# Solanum lycopersicum Thioredoxin domain-containing protein (A0A3Q7HH22)

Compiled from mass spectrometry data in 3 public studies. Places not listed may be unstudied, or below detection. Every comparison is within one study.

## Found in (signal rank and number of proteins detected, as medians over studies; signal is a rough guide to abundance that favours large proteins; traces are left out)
* stamen  rank 1300 of 2100 (1 study)
* leaf  rank 1400 of 2100 (1 study)

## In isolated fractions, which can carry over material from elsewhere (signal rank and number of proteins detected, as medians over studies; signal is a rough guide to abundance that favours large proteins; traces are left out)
* phloem exudate  rank 370 of 1900 (1 study)